tmx3a Protein disulfide-isomerase tmx3a in Danio rerio [A0A8M1N5Y4]

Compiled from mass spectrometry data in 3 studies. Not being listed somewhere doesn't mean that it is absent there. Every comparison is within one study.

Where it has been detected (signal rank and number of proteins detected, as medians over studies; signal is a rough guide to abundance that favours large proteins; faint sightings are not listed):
eye — no. 1400 of 2700 (1 study)
larva — no. 3300 of 6000 (1 study)
embryo — no. 4200 of 7700 (1 study)